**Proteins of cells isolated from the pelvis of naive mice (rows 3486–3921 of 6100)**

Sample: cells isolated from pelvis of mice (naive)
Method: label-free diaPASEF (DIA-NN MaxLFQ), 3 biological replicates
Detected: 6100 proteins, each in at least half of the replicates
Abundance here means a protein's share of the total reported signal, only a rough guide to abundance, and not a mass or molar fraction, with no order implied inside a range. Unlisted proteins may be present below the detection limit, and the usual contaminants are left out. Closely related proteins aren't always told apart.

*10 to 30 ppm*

| symbol | name |
| --- | --- |
| Aacs | Acetoacetyl-CoA synthetase |
| Aatk | Serine/threonine-protein kinase LMTK1 |
| Abcb7 | Iron-sulfur clusters transporter ABCB7, mitochondrial |
| Abcc3 | ATP-binding cassette sub-family C member 3 |
| Abcd4 | Lysosomal cobalamin transporter ABCD4 |
| Abhd5 | 1-acylglycerol-3-phosphate O-acyltransferase ABHD5 |
| Abtb1 | Ankyrin repeat and BTB/POZ domain-containing protein 1 |
| Acap2 | Arf-GAP with coiled-coil, ANK repeat and PH domain-containing protein 2 |
| Acsf3 | Malonate--CoA ligase ACSF3, mitochondrial |
| Adam12 | Disintegrin and metalloproteinase domain-containing protein 12 |
| Adam8 | Disintegrin and metalloproteinase domain-containing protein 8 |
| Agap2 | Arf-GAP with GTPase, ANK repeat and PH domain-containing protein 2 |
| Agfg1 | Arf-GAP domain and FG repeat-containing protein 1 |
| Akap9 | A-kinase anchor protein 9 |
| Aldh3b2/Aldh3b1 | Aldehyde dehydrogenase family 3 member B2 |
| Alkbh5 | RNA demethylase ALKBH5 |
| Amot | Angiomotin |
| Ampd1 | AMP deaminase 1 |
| Anapc5 | Anaphase-promoting complex subunit 5 |
| Ankrd13a | Ankyrin repeat domain-containing protein 13A |
| Ankrd44 | Serine/threonine-protein phosphatase 6 regulatory ankyrin repeat subunit B |
| Anpep | Aminopeptidase N |
| Aoc3 | Amine oxidase [copper-containing] 3 |
| Ap3m1 | AP-3 complex subunit mu-1 |
| Apoa4 | Apolipoprotein A-IV |
| Aqr | RNA helicase aquarius |
| Arhgef10 | Rho guanine nucleotide exchange factor 10 |
| Arid2 | AT-rich interactive domain-containing protein 2 |
| Arid3b | AT-rich interactive domain-containing protein 3B |
| Arl2 | ADP-ribosylation factor-like protein 2 |
| Arl6ip1 | ADP-ribosylation factor-like protein 6-interacting protein 1 |
| Armc10 | Armadillo repeat-containing protein 10 |
| Armt1 | Damage-control phosphatase ARMT1 |
| Asf1a | Histone chaperone ASF1A |
| Atad2 | ATPase family AAA domain-containing protein 2 |
| Atg16l1 | Autophagy-related protein 16-1 |
| Atl2 | Atlastin-2 |
| Atp6v0a1 | V-type proton ATPase 116 kDa subunit a 1 |
| Atrx | Transcriptional regulator ATRX |
| B3GNT2 | N-acetyllactosaminide beta-1,3-N-acetylglucosaminyltransferase 2 |
| Bad | Bcl2-associated agonist of cell death |
| Bag1 | BAG family molecular chaperone regulator 1 |
| Baz2a | Bromodomain adjacent to zinc finger domain protein 2A |
| Bcl2l1 | Bcl-2-like protein 1 |
| Bgn | Biglycan |
| Birc6 | Dual E2 ubiquitin-conjugating enzyme/E3 ubiquitin-protein ligase BIRC6 |
| Bloc1s3 | Biogenesis of lysosome-related organelles complex 1 subunit 3 |
| Bloc1s5 | Biogenesis of lysosome-related organelles complex 1 subunit 5 |
| Borcs7 | BLOC-1-related complex subunit 7 |
| Braf | Serine/threonine-protein kinase B-raf |
| Brd9 | Bromodomain-containing protein 9 |
| C1qtnf3 | Complement C1q tumor necrosis factor-related protein 3 |
| C2cd5 | C2 domain-containing protein 5 |
| Calhm6 | Calcium homeostasis modulator protein 6 |
| Camk2d | Calcium/calmodulin-dependent protein kinase type II subunit delta |
| Camk2g | Calcium/calmodulin-dependent protein kinase type II subunit gamma |
| Carmil1 | F-actin-uncapping protein LRRC16A |
| Casp2 | Caspase-2 |
| Casp8 | Caspase-8 |
| Cavin1 | Caveolae-associated protein 1 |
| Cbr2 | Carbonyl reductase [NADPH] 2 |
| Cc2d1a | Coiled-coil and C2 domain-containing protein 1A |
| Ccdc43 | Coiled-coil domain-containing protein 43 |
| Ccdc90b | Coiled-coil domain-containing protein 90B, mitochondrial |
| Cd22 | B-cell receptor CD22 |
| Cdc27 | Cell division cycle protein 27 homolog |
| Cdc73 | Parafibromin |
| Cdkn2c | Cyclin-dependent kinase 4 inhibitor C |
| Cdkn2d | Cyclin-dependent kinase 4 inhibitor D |
| Cdyl | Chromodomain Y-like protein |
| Cenpv | Centromere protein V |
| Cept1 | Choline/ethanolaminephosphotransferase 1 |
| Cert1 | Ceramide transfer protein |
| Cfl2 | Cofilin-2 |
| Cgnl1 | Cingulin-like protein 1 |
| Chchd4 | Mitochondrial intermembrane space import and assembly protein 40 |
| Chchd6 | MICOS complex subunit Mic25 |
| Chm | Rab proteins geranylgeranyltransferase component A 1 |
| Cirbp | Cold-inducible RNA-binding protein |
| Cks1b | Cyclin-dependent kinases regulatory subunit 1 |
| Clasp1 | CLIP-associating protein 1 |
| Clasp2 | CLIP-associating protein 2 |
| Clcc1 | Chloride channel CLIC-like protein 1 |
| Cnot8 | CCR4-NOT transcription complex subunit 8 |
| Cnot9 | CCR4-NOT transcription complex subunit 9 |
| Cnrip1 | CB1 cannabinoid receptor-interacting protein 1 |
| Col25a1 | Collagen alpha-1(XXV) chain |
| Commd10 | COMM domain-containing protein 10 |
| Commd4 | COMM domain-containing protein 4 |
| Commd8 | COMM domain-containing protein 8 |
| Cox17 | Cytochrome c oxidase copper chaperone |
| Cox6a2 | Cytochrome c oxidase subunit 6A2, mitochondrial |
| Cpsf7 | Cleavage and polyadenylation specificity factor subunit 7 |
| Cpt1a | Carnitine O-palmitoyltransferase 1, liver isoform |
| Cracr2a | EF-hand calcium-binding domain-containing protein 4B |
| Csl | Citrate synthase |
| Ctbp2 | C-terminal-binding protein 2 |
| Ctdsp1 | Carboxy-terminal domain RNA polymerase II polypeptide A small phosphatase 1 |
| Ctr9 | RNA polymerase-associated protein CTR9 homolog |
| Cuedc2 | CUE domain-containing protein 2 |
| Cul5 | Cullin-5 |
| Custos | Protein CUSTOS |
| Cux1 | Homeobox protein cut-like 1 |
| Cyfip1 | Cytoplasmic FMR1-interacting protein 1 |
| Cyria | CYFIP-related Rac1 interactor A |
| Daglb | Diacylglycerol lipase-beta |
| Dars2 | Aspartate--tRNA ligase, mitochondrial |
| Dclk2 | Serine/threonine-protein kinase DCLK2 |
| Dctn3 | Dynactin subunit 3 |
| Ddx18 | ATP-dependent RNA helicase DDX18 |
| Ddx41 | Probable ATP-dependent RNA helicase DDX41 |
| Dennd4b | DENN domain-containing protein 4B |
| Dguok | Deoxyguanosine kinase, mitochondrial |
| Dhx38 | RNA helicase |
| Dhx57 | Putative ATP-dependent RNA helicase DHX57 |
| Dis3 | Exosome complex exonuclease RRP44 |
| Dlg1 | Disks large homolog 1 |
| Dnajc10 | DnaJ homolog subfamily C member 10 |
| Dnajc16 | DnaJ homolog subfamily C member 16 |
| Dohh | Deoxyhypusine hydroxylase |
| Dst | Dystonin |
| Dus3l | tRNA-dihydrouridine(47) synthase [NAD(P)(+)]-like |
| Dysf | Dysferlin |
| E2f4 | Transcription factor E2F4 |
| Ecm1 | Extracellular matrix protein 1 |
| Edc3 | Enhancer of mRNA-decapping protein 3 |
| Eefsec | Selenocysteine-specific elongation factor |
| Ehbp1l1 | EH domain-binding protein 1-like protein 1 |
| Eif2ak2 | Interferon-induced, double-stranded RNA-activated protein kinase |
| Eif2b4 | Translation initiation factor eIF2B subunit delta |
| Eif2b5 | Translation initiation factor eIF2B subunit epsilon |
| Eif2d | Eukaryotic translation initiation factor 2D |
| Eif4enif1 | Eukaryotic translation initiation factor 4E transporter |
| Elp2 | Elongator complex protein 2 |
| Emc2 | ER membrane protein complex subunit 2 |
| Emilin1 | EMILIN-1 |
| Emilin2 | EMILIN-2 |
| Ensa | Alpha-endosulfine |
| Erlin2 | Erlin-2 |
| Exoc7 | Exocyst complex component 7 |
| Exph5 | Exophilin-5 |
| Fam234b | Protein FAM234B |
| Fbp1 | Fructose-1,6-bisphosphatase 1 |
| Fgd1 | FYVE, RhoGEF and PH domain-containing protein 1 |
| Fhip2a | FHF complex subunit HOOK interacting protein 2A |
| Fkbp8 | Peptidyl-prolyl cis-trans isomerase FKBP8 |
| Fundc2 | FUN14 domain-containing protein 2 |
| Fut11 | GDP-fucose protein O-fucosyltransferase 4 |
| Gaa | Lysosomal alpha-glucosidase |
| Gas7 | Growth arrest-specific protein 7 |
| Gemin2 | Gem-associated protein 2 |
| Gins2 | DNA replication complex GINS protein PSF2 |
| Gnb3 | Guanine nucleotide-binding protein G(I)/G(S)/G(T) subunit beta-3 |
| Gnl3 | Guanine nucleotide-binding protein-like 3 |
| Golph3l | Golgi phosphoprotein 3-like |
| Gosr1 | Golgi SNAP receptor complex member 1 |
| Gosr2 | Golgi SNAP receptor complex member 2 |
| Gpaa1 | GPI-anchor transamidase component GPAA1 |
| Gpalpp1 | GPALPP motifs-containing protein 1 |
| Gstz1 | Maleylacetoacetate isomerase |
| Gtf3c1 | General transcription factor 3C polypeptide 1 |
| H2-Q7 | H-2 class I histocompatibility antigen, Q7 alpha chain |
| H2aj | Histone H2A.J |
| Hdac2 | Histone deacetylase 2 |
| Hddc2 | 5'-deoxynucleotidase HDDC2 |
| Heatr1 | HEAT repeat-containing protein 1 |
| Herc4 | Probable E3 ubiquitin-protein ligase HERC4 |
| Hexim1 | Protein HEXIM1 |
| Idua | Alpha-L-iduronidase |
| Igf2 | Insulin-like growth factor 2 |
| Igfbp2 | Insulin-like growth factor-binding protein 2 |
| Igsf1 | Immunoglobulin superfamily member 1 |
| Ikbkb | Inhibitor of nuclear factor kappa-B kinase subunit beta |
| Ikbkg | NF-kappa-B essential modulator |
| Il36g | Interleukin-36 gamma |
| Inhba | Inhibin beta A chain |
| Inpp4a | Inositol polyphosphate-4-phosphatase type I A |
| Inpp5b | Type II inositol 1,4,5-trisphosphate 5-phosphatase |
| Ints12 | Integrator complex subunit 12 |
| Ipcef1 | Interactor protein for cytohesin exchange factors 1 |
| Ipo4 | Importin-4 |
| Irf2bp1 | Interferon regulatory factor 2-binding protein 1 |
| Irf5 | Interferon regulatory factor 5 |
| Irf8 | Interferon regulatory factor 8 |
| Isca1 | Iron-sulfur cluster assembly 1 homolog, mitochondrial |
| Keap1 | Kelch-like ECH-associated protein 1 |
| Kif3a | Kinesin-like protein KIF3A |
| Kpna1 | Importin subunit alpha-5 |
| Kras | GTPase KRas |
| L1cam | Neural cell adhesion molecule L1 |
| Lactb | Serine beta-lactamase-like protein LACTB, mitochondrial |
| Lama1 | Laminin subunit alpha-1 |
| Lamtor2 | Ragulator complex protein LAMTOR2 |
| Lancl1 | Glutathione S-transferase LANCL1 |
| Larp4 | La-related protein 4 |
| Lgmn | Legumain |
| Limd1 | LIM domain-containing protein 1 |
| Lrba | Lipopolysaccharide-responsive and beige-like anchor protein |
| Lrrc40 | Leucine-rich repeat-containing protein 40 |
| Lsm12 | Protein LSM12 |
| Lxn | Latexin |
| Lyst | Lysosomal-trafficking regulator |
| Macroh2a2 | Core histone macro-H2A.2 |
| Madd | MAP kinase-activating death domain protein |
| Map1s | Microtubule-associated protein 1S |
| Mboat7 | Membrane-bound acylglycerophosphatidylinositol O-acyltransferase MBOAT7 |
| Mcee | Methylmalonyl-CoA epimerase, mitochondrial |
| Mcmbp | Mini-chromosome maintenance complex-binding protein |
| Mdn1 | Midasin |
| Mettl2 | tRNA N(3)-cytidine methyltransferase METTL2 |
| Mettl26 | Methyltransferase-like 26 |
| Mettl3 | N(6)-adenosine-methyltransferase catalytic subunit METTL3 |
| Mfap4 | Microfibril-associated glycoprotein 4 |
| Mgst3 | Glutathione S-transferase 3, mitochondrial |
| Micall2 | MICAL-like protein 2 |
| Mmp25 | Matrix metalloproteinase-25 |
| Mms19 | MMS19 nucleotide excision repair protein homolog |
| Mmut | Methylmalonyl-CoA mutase, mitochondrial |
| Mob4 | MOB-like protein phocein |
| Mpdu1 | Mannose-P-dolichol utilization defect 1 protein |
| Mpig6b | Megakaryocyte and platelet inhibitory receptor G6b |
| Mprip | Myosin phosphatase Rho-interacting protein |
| Mrgbp | MRG/MORF4L-binding protein |
| Mrpl11 | Large ribosomal subunit protein uL11m |
| Mrpl2 | Large ribosomal subunit protein uL2m |
| Mrpl24 | Large ribosomal subunit protein uL24m |
| Mrpl28 | Large ribosomal subunit protein bL28m |
| Mrpl37 | Large ribosomal subunit protein mL37 |
| Mrpl45 | Large ribosomal subunit protein mL45 |
| Mrpl53 | Large ribosomal subunit protein mL53 |
| Mrps34 | Small ribosomal subunit protein mS34 |
| Mrps7 | Small ribosomal subunit protein uS7m |
| Mst1 | Hepatocyte growth factor-like protein |
| Mt-Cyb | Cytochrome b |
| Myoz2 | Myozenin-2 |
| Naa25 | N-alpha-acetyltransferase 25, NatB auxiliary subunit |
| Naglu | Alpha-N-acetylglucosaminidase |
| Ncoa5 | Nuclear receptor coactivator 5 |
| Ncoa7 | Nuclear receptor coactivator 7 |
| Nde1/Ndel1 | Nuclear distribution protein nudE homolog 1 |
| Ndrg2 | Protein NDRG2 |
| Ndrg3 | Protein NDRG3 |
| Nek9 | Serine/threonine-protein kinase Nek9 |
| Neu1 | Sialidase-1 |
| Nfe2 | Transcription factor NF-E2 45 kDa subunit |
| Nhlrc3 | NHL repeat-containing protein 3 |
| Nipsnap3b | Protein NipSnap homolog 3B |
| Nln | Neurolysin, mitochondrial |
| Nol9 | Polynucleotide 5'-hydroxyl-kinase NOL9 |
| Nosip | Nitric oxide synthase-interacting protein |
| Npepl1 | Probable aminopeptidase NPEPL1 |
| Nptx2 | Neuronal pentraxin-2 |
| Nqo1 | NAD(P)H dehydrogenase [quinone] 1 |
| Nsd3 | Histone-lysine N-methyltransferase NSD3 |
| Nup188 | Nucleoporin NUP188 |
| Nusap1 | Nucleolar and spindle-associated protein 1 |
| Obscn | Obscurin |
| Oga | Protein O-GlcNAcase |
| Orm2/Orm1 | Alpha-1-acid glycoprotein 2 |
| Os9 | Protein OS-9 |
| Osbpl1a | Oxysterol-binding protein-related protein 1 |
| Osbpl9 | Oxysterol-binding protein-related protein 9 |
| Oxa1l | Mitochondrial inner membrane protein OXA1L |
| Paf1 | RNA polymerase II-associated factor 1 homolog |
| Pag1 | Phosphoprotein associated with glycosphingolipid-enriched microdomains 1 |
| Pam16 | Mitochondrial import inner membrane translocase subunit TIM16 |
| Parp14 | Protein mono-ADP-ribosyltransferase PARP14 |
| Pcyt2 | Ethanolamine-phosphate cytidylyltransferase |
| Pelp1 | Proline-, glutamic acid- and leucine-rich protein 1 |
| Pex5 | Peroxisomal targeting signal 1 receptor |
| Pfdn4 | Prefoldin subunit 4 |
| Pfkfb3 | 6-phosphofructo-2-kinase |
| Phf2 | Lysine-specific demethylase PHF2 |
| Phf8 | Histone lysine demethylase PHF8 |
| Pip4k2a | Phosphatidylinositol 5-phosphate 4-kinase type-2 alpha |
| Pirb | Paired immunoglobulin-like receptor B |
| Pithd1 | PITH domain-containing protein 1 |
| Pla2g4a | Cytosolic phospholipase A2 |
| Plcl2 | Inactive phospholipase C-like protein 2 |
| Plekha2 | Pleckstrin homology domain-containing family A member 2 |
| Plgrkt | Plasminogen receptor (KT) |
| Plrg1 | Pleiotropic regulator 1 |
| Pltp | Phospholipid transfer protein |
| Plxnb2 | Plexin-B2 |
| Pnkd | Probable thioesterase PNKD |
| Pnpla8 | Calcium-independent phospholipase A2-gamma |
| Poglut1 | Protein O-glucosyltransferase 1 |
| Polr2g | DNA-directed RNA polymerase II subunit RPB7 |
| Polr2j | DNA-directed RNA polymerase II subunit RPB11 |
| Pom121 | Nuclear envelope pore membrane protein POM 121 |
| Ppil4 | Peptidyl-prolyl cis-trans isomerase-like 4 |
| Ppp1r12c | Protein phosphatase 1 regulatory subunit 12C |
| Ppp2ca | Serine/threonine-protein phosphatase 2A catalytic subunit alpha isoform |
| Ppp2r1b | Serine/threonine-protein phosphatase 2A 65 kDa regulatory subunit A beta isoform |
| Ppp4c | Serine/threonine-protein phosphatase 4 catalytic subunit |
| Ppp4r2 | Serine/threonine-protein phosphatase 4 regulatory subunit 2 |
| Ppt1 | Palmitoyl-protein thioesterase 1 |
| Ppwd1 | Peptidylprolyl isomerase domain and WD repeat-containing protein 1 |
| Prex1 | Phosphatidylinositol 3,4,5-trisphosphate-dependent Rac exchanger 1 protein |
| Prim2 | DNA primase large subunit |
| Prkag1 | 5'-AMP-activated protein kinase subunit gamma-1 |
| Prpf40b/Prpf40a | Pre-mRNA-processing factor 40 homolog B |
| Psmg3 | Proteasome assembly chaperone 3 |
| Ptgr3 | Prostaglandin reductase-3 |
| Ptpra | Receptor-type tyrosine-protein phosphatase alpha |
| Ptpro | Receptor-type tyrosine-protein phosphatase O |
| Pttg1ip | Pituitary tumor-transforming gene 1 protein-interacting protein |
| Pum2 | Pumilio homolog 2 |
| Pus10 | tRNA pseudouridine synthase Pus10 |
| Pycr2 | Pyrroline-5-carboxylate reductase 2 |
| Rab27b | Ras-related protein Rab-27B |
| Rab3gap2 | Rab3 GTPase-activating protein non-catalytic subunit |
| Rabgap1 | Rab GTPase-activating protein 1 |
| Ranbp6 | Ran-binding protein 6 |
| Rcn1 | Reticulocalbin-1 |
| Rfk | Riboflavin kinase |
| Rgs10 | Regulator of G-protein signaling 10 |
| Rhob | Rho-related GTP-binding protein RhoB |
| Rhot2 | Mitochondrial Rho GTPase 2 |
| Riok3 | Serine/threonine-protein kinase RIO3 |
| Riox1 | Ribosomal oxygenase 1 |
| Rnf31 | E3 ubiquitin-protein ligase RNF31 |
| Rpap3 | RNA polymerase II-associated protein 3 |
| Rps6kb1 | Ribosomal protein S6 kinase beta-1 |
| Rps6kb2 | Ribosomal protein S6 kinase beta-2 |
| Rtf2 | Replication termination factor 2 |
| Rwdd4 | RWD domain-containing protein 4 |
| Sap130 | Histone deacetylase complex subunit SAP130 |
| Satb1 | DNA-binding protein SATB1 |
| Scly | Selenocysteine lyase |
| Scyl1 | N-terminal kinase-like protein |
| Sec24b | Sec24-related gene family, member B (S. cerevisiae) |
| Sec62 | Translocation protein SEC62 |
| Seh1l | Nucleoporin SEH1 |
| Selenof | Selenoprotein F |
| Selenop | Selenoprotein P |
| Selenot | Thioredoxin reductase-like selenoprotein T |
| Sema4d | Semaphorin-4D |
| Serpina1e | Alpha-1-antitrypsin 1-5 |
| Serpinb9 | Leukocyte elastase inhibitor |
| Setd1a | Histone-lysine N-methyltransferase SETD1A |
| Sf3b6 | Splicing factor 3B subunit 6 |
| Sh3rf1 | E3 ubiquitin-protein ligase SH3RF1 |
| Sh3tc1 | SH3 domain and tetratricopeptide repeats 1 |
| Shcbp1 | SHC SH2 domain-binding protein 1 |
| Slain2 | SLAIN motif-containing protein 2 |
| Slc25a10 | Mitochondrial dicarboxylate carrier |
| Slc25a37 | Mitoferrin-1 |
| Smpd4 | Sphingomyelin phosphodiesterase 4 |
| Snrk | SNF-related serine/threonine-protein kinase |
| Snx15 | Sorting nexin-15 |
| Sobp | Sine oculis-binding protein homolog |
| Sp3 | Transcription factor Sp3 |
| Spc25 | Kinetochore protein Spc25 |
| Sptlc2 | Serine palmitoyltransferase 2 |
| Spty2d1 | Protein SPT2 homolog |
| Srsf4 | Serine/arginine-rich splicing factor 4 |
| Ssna1 | Microtubule nucleation factor SSNA1 |
| Ssu72 | RNA polymerase II subunit A C-terminal domain phosphatase SSU72 |
| Stap1 | Signal-transducing adaptor protein 1 |
| Stat4 | Signal transducer and activator of transcription 4 |
| Stat5b | Signal transducer and activator of transcription 5B |
| Steep1 | STING ER exit protein |
| Stfa2 | Stefin-2 |
| Sts | Steryl-sulfatase |
| Stx6 | Syntaxin-6 |
| Sumo2 | Small ubiquitin-related modifier 2 |
| Sun1 | SUN domain-containing protein 1 |
| Susd2 | Sushi domain-containing protein 2 |
| Suv39h1 | Histone-lysine N-methyltransferase SUV39H1 |
| Svip | Small VCP/p97-interacting protein |
| Syngr2 | Synaptogyrin-2 |
| Sypl1 | Synaptophysin-like protein 1 |
| Syt9 | Synaptotagmin-9 |
| Tab1 | TGF-beta-activated kinase 1 and MAP3K7-binding protein 1 |
| Tap1 | Antigen peptide transporter 1 |
| Tarbp1 | tRNA (guanosine(18)-2'-O)-methyltransferase TARBP1 |
| Tbc1d1 | TBC1 domain family member 1 |
| Tbc1d17 | TBC1 domain family member 17 |
| Tbc1d9 | TBC1 domain family member 9 |
| Tesk2 | Dual specificity testis-specific protein kinase 2 |
| Tfip11 | Tuftelin-interacting protein 11 |
| Tgoln1 | Trans-Golgi network integral membrane protein 1 |
| Thoc2 | THO complex subunit 2 |
| Thoc3 | THO complex subunit 3 |
| Tiam1 | Rho guanine nucleotide exchange factor TIAM1 |
| Tigar | Fructose-2,6-bisphosphatase TIGAR |
| Timm10b | Mitochondrial import inner membrane translocase subunit Tim10 B |
| Tk1 | Thymidine kinase, cytosolic |
| Tln2 | Talin-2 |
| Tmed3 | Transmembrane emp24 domain-containing protein 3 |
| Tmem126a | Transmembrane protein 126A |
| Tmem160 | Transmembrane protein 160 |
| Tmem167a | Protein kish-A |
| Tmem63a | Mechanosensitive cation channel TMEM63A |
| Tmem9b | Transmembrane protein 9B |
| Tmod4 | Tropomodulin-4 |
| Tnc | Tenascin |
| Tomm22 | Mitochondrial import receptor subunit TOM22 homolog |
| Tomm40 | Mitochondrial import receptor subunit TOM40 homolog |
| Tor1a | Torsin-1A |
| Tor1b | Torsin-1B |
| Tpx2 | Targeting protein for Xklp2 |
| Trappc12 | Trafficking protein particle complex subunit 12 |
| Trem3 | Triggering receptor expressed on myeloid cells 3 |
| Trim24 | Transcription intermediary factor 1-alpha |
| Trim37 | E3 ubiquitin-protein ligase TRIM37 |
| Triobp | TRIO and F-actin-binding protein |
| Trip11 | Thyroid hormone receptor interactor 11 |
| Trmt2a | tRNA (uracil-5-)-methyltransferase homolog A |
| Ttc1 | Tetratricopeptide repeat protein 1 |
| Tubb1 | Tubulin beta-1 chain |
| Tubgcp2 | Gamma-tubulin complex component 2 |
| Txnrd2 | Thioredoxin reductase 2, mitochondrial |
| Uba5 | Ubiquitin-like modifier-activating enzyme 5 |
| Uba7 | Ubiquitin-like modifier-activating enzyme 7 |
| Ubap2 | Ubiquitin-associated protein 2 |
| Ubash3a | Ubiquitin-associated and SH3 domain-containing protein A |
| Ube2e1/Ube2e3/Ube2e2 | Ubiquitin-conjugating enzyme E2 E1 |
| Ube2r2 | Ubiquitin-conjugating enzyme E2 R2 |
| Ugt1a7 | UDP-glucuronosyltransferase 1A7 |
| Use1 | Vesicle transport protein USE1 |
| Usp10 | Ubiquitin carboxyl-terminal hydrolase 10 |
| Usp39 | Ubiquitin carboxyl-terminal hydrolase 39 |
| Utp11 | Probable U3 small nucleolar RNA-associated protein 11 |
| Utp25 | U3 small nucleolar RNA-associated protein 25 homolog |
| Vav3 | Guanine nucleotide exchange factor VAV3 |
| Virma | Protein virilizer homolog |
| Vma21 | Vacuolar ATPase assembly integral membrane protein Vma21 |
| Vti1a | Vesicle transport through interaction with t-SNAREs homolog 1A |
| Wdfy4 | WD repeat- and FYVE domain-containing protein 4 |
| Wdr43 | WD repeat-containing protein 43 |
| Wipi2 | WD repeat domain phosphoinositide-interacting protein 2 |
| Zbtb7a | Zinc finger and BTB domain-containing protein 7A |
| Znf143 | Zinc finger protein 143 |
| Znf518a | Zinc finger protein 518A |